== Homo sapiens PARP16 – Protein mono-ADP-ribosyltransferase PARP16 [Q8N5Y8] ==

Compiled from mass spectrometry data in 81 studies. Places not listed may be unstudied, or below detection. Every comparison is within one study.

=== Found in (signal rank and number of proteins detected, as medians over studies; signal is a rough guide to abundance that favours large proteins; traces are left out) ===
germinal vesicle oocytes — no. 410 of 6000 (1 study)
2-cell embryo — no. 480 of 6100 (1 study)
ovarian tumor — no. 3200 of 8900 (1 study)
MOLT-4 cells — no. 3200 of 6100 (1 study)
CD4+ T cells — no. 3700 of 7700 (2 studies, 3000 to 4300)
bile duct — no. 2900 of 4600 (1 study)
Jurkat cells — no. 3800 of 7600 (6 studies, 3500 to 4300)
liver — no. 3400 of 5800 (2 studies, 2200 to 4700)
neutrophils — no. 3200 of 5000 (1 study)
SEM cells — no. 4100 of 8100 (1 study)
MCF-7 cells — no. 3900 of 7400 (1 study)
telencephalic organoids — no. 3500 of 5900 (1 study)
OV231 cells — no. 4000 of 7200 (1 study)
SK-N-BE(2) cells — no. 4100 of 7600 (1 study)
glioma stem cells — no. 4000 of 7000 (1 study)
LS1034 cells — no. 4400 of 7900 (1 study)
HEK293T cells — no. 4800 of 9000 (4 studies, 3700 to 7000)
induced hepatocytes — no. 4000 of 5900 (1 study)
Flp-In T-REx 293 cells — no. 4700 of 8300 (1 study)
HAP1 cells — no. 4400 of 7100 (7 studies, 3600 to 5300)
HEK293 cells — no. 4900 of 8700 (3 studies, 1600 to 7000)
fibroblasts (Homo sapiens with Human betaherpesvirus 5) — no. 4400 of 6900 (1 study)
BE(2)-C cells — no. 4700 of 7400 (1 study)
SH-SY5Y cells — no. 5000 of 8400 (3 studies, 3800 to 5200)
skin tumor — no. 4400 of 6500 (1 study)
D283 Med cells — no. 5300 of 9600 (1 study)
OVCAR-3 cells — no. 4700 of 7300 (1 study)
NCI-H660 cells — no. 5600 of 9500 (1 study)
SW480 cells — no. 5300 of 8500 (1 study)
Merkel cell carcinoma xenograft tumor (Homo sapiens with Mus musculus) — no. 6000 of 11000 (1 study)
A549 cells — no. 5400 of 8400 (2 studies, 4400 to 6300)
prostate cancer organoids — no. 5000 of 7100 (1 study)
iPSC-derived cardiomyocytes — no. 5500 of 8600 (2 studies, 3300 to 7600)
LNCaP cells — no. 5600 of 8800 (1 study)
mobilized peripheral blood CD34+ cells — no. 5500 of 8300 (1 study)
PANC-1 cells — no. 5500 of 8400 (1 study)
RC-K8 cells — no. 5300 of 7800 (1 study)
prostate cancer cells — no. 5900 of 9600 (1 study)
U2OS cells — no. 6000 of 9300 (2 studies, 5500 to 6600)
NALM-6 cells — no. 5700 of 8100 (1 study)
PC-3 cells — no. 6100 of 9000 (1 study)
1321N1 cells — no. 7300 of 11000 (1 study)
Huh7 cells — no. 7600 of 11000 (1 study)

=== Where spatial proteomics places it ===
endoplasmic reticulum — liver, HEK293 cells, SGBS adipocytes
endoplasmic reticulum, including peroxisome — NCI-H322 cells, U251 cells

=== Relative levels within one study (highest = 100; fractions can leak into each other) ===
HCC1569 cells 100, MCF7 cells 95, LCC2 cells 76, SK-BR-3 cells 65, down to BT-549 cells 44
MCF7 cells 100, HCC1419 cells 80, T47D cells 79, MDA-MB-157 cells 75, down to HCC38 cells 46
MDA-MB-453 cells 100, HCC1599 cells 94, HCC2157 cells 72, HCC1937 cells 59, down to BT-549 cells 43
Jurkat cells 100, SK-N-AS cells 25, HEK293T cells 24, CAL-33 cells 24
fractions of HEK293T cells: SEC61b-positive ER membrane vesicles 100, microsomes 24, whole 9

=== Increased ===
embryoid body differentiation vs undifferentiated stem cells — embryoid bodies differentiated from human H9 embryonic stem cells vs human H9 embryonic stem cells — 1.3× (n=3)
doxycycline-induced SPG7 E409Q vs uninduced (DMSO) — human HEK cells with inducible His-tagged SPG7 — 1.6× (n=5)
chronic heat stress 39 °C for 4 days vs 37 °C, Hsp90α knockout — human HEK293T cells — 2× (n=3)
MERS-CoV infection (24 h) vs mock — human Huh7 hepatoma cells — 1.5× (n=3)
DMAG-17 (3 days) vs untreated — proliferative early-passage human IMR90 lung fibroblasts — 2.1× (n=3)
Ngn2-induced neurons (18 days) vs hiPSCs — human hiPSC-derived Ngn2-induced neurons vs human hiPSCs — 13× (n=2)
day 2 vs day 0 of neuronal differentiation — H9 human embryonic stem cells differentiating into induced neurons by NGN2 induction — 1.5× (n=2)
day 4 vs day 0 of neuronal differentiation — H9 human embryonic stem cells differentiating into induced neurons by NGN2 induction — 1.8× (n=2)
day 6 vs day 0 of neuronal differentiation — H9 human embryonic stem cells differentiating into induced neurons by NGN2 induction — 1.9× (n=2)
day 8 vs day 0 of neuronal differentiation — H9 human embryonic stem cells differentiating into induced neurons by NGN2 induction — 2× (n=2); this study has 2 more such comparisons
iPSC 201B7 vs parental dermal fibroblasts — human induced pluripotent stem cells 201B7 vs human dermal fibroblasts HDF1388 in culture — 3× (n=3)
day 7 of neuronal differentiation vs undifferentiated iPSCs — human KOLF2.1J iPSCs differentiated into neurons in culture — 1.9× (n=5)
day 10 of neuronal differentiation vs undifferentiated iPSCs — human KOLF2.1J iPSCs differentiated into neurons in culture — 1.6× (n=5)
day 14 of neuronal differentiation vs undifferentiated iPSCs — human KOLF2.1J iPSCs differentiated into neurons in culture — 1.7× (n=5)
day 21 of neuronal differentiation vs undifferentiated iPSCs — human KOLF2.1J iPSCs differentiated into neurons in culture — 1.8× (n=5)
day 28 of neuronal differentiation vs undifferentiated iPSCs — human KOLF2.1J iPSCs differentiated into neurons in culture — 1.5× (n=5)
day 11 of differentiation vs day 0 iPSCs — human Ff-I01 iPSCs differentiated into hepatocyte-like cells in 2D culture — 2× (n=3)
long-term estrogen-deprived (LTED) vs parental, both serum-starved and unstimulated — human MCF7 breast cancer cells — 1.9× (n=3)
tamoxifen-resistant (TAMR) vs parental, both serum-starved and unstimulated — human MCF7 breast cancer cells — 1.6× (n=3)
long-term estrogen-deprived (LTED) cells in their own estrogen-free medium vs parental cells in normal medium — human MCF7 breast cancer cells — 1.8× (n=3)
tamoxifen-resistant (TAMR) cells with 4-hydroxytamoxifen vs parental cells in normal medium — human MCF7 breast cancer cells — 1.8× (n=3)
long-term estrogen deprivation vs parental regular medium — human MCF7 breast cancer cells — 1.9× (n=3)
day 8 vs day 0 of neuronal induction, 2D culture — human ReNcell neural stem cells differentiated into neurons — 1.6× (n=2)
day 3 vs day 0 of neuronal induction, 3D culture — human ReNcell neural stem cells differentiated into neurons — 1.3× (n=2)
day 8 vs day 0 of neuronal induction, 3D culture — human ReNcell neural stem cells differentiated into neurons — 1.4× (n=2)

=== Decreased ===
5 µM FRB44 vs untreated — patient-derived GNS166 glioma stem cells cultured as adherent neural stem cell cultures — 1.5× (n=4)
5 µM FRB56 vs untreated — patient-derived GNS166 glioma stem cells cultured as adherent neural stem cell cultures — 1.5× (n=4)
KRAS G13D vs wild-type KRAS expression — human HEK293 Flp-In T-REx cells with tetracycline-induced KRAS-APEX2 fusion — 1.9× (n=3)
CL1-5 cell line vs CL1-0 cell line — membrane proteins from human lung adenocarcinoma cell lines — 2.6× (n=3)
RMC-7977 (168 h) vs DMSO — human PANC-1 pancreatic cancer cells — 1.6× (n=3)

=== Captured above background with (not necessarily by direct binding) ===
TurboID-KCNK3 pull-down vs YFP or empty-vector control — streptavidin pull-downs of biotinylated proteins from human cells expressing TurboID constructs — quantified only in TurboID-KCNK3 (n=4)
TXNDC15-GFP pull-down vs control IP — GFP pull-downs from human cultured epithelial cells — quantified only in TXNDC15-GFP IP (n=2)
TurboID-CFTR WT pull-down vs non-transfected cells — streptavidin pull-downs of biotinylated proteins from human HEK293 cells — quantified only in TurboID-CFTR WT (n=4)
TurboID-TMEM120A vs TurboID-NES — streptavidin pull-downs from ER membrane fractions of human HEK293T cells treated with oleic acid — 5.9× (n=3)
probe XO44 (2 µM, 1 h) vs DMSO — probe-labelled proteins enriched by NeutrAvidin pull-down from human Jurkat cells — 7.3× (n=3)
probe 5a (2 µM, 1 h) vs DMSO — probe-labelled proteins enriched by NeutrAvidin pull-down from human Jurkat cells — 5.6× (n=3)
probe 5b (2 µM, 1 h) vs DMSO — probe-labelled proteins enriched by NeutrAvidin pull-down from human Jurkat cells — 6.8× (n=3)
probe 5d (2 µM, 1 h) vs DMSO — probe-labelled proteins enriched by NeutrAvidin pull-down from human Jurkat cells — 6.8× (n=3)
APH1A-miniTurbo pull-down vs GFP-miniTurbo, both DMSO — streptavidin pull-downs of miniTurbo proximity labelling in human KBM7 cells — 8.4× (n=3)
NS4A BioID vs negative control — BioID proximity-labelled proteins from human T-REx HEK293 cells — quantified only in NS4A (n=4)

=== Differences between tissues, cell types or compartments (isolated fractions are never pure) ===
membrane/organelle fraction vs cytosol, resting cells — Homo sapiens CD4+ T cells — 5.6× higher (n=3)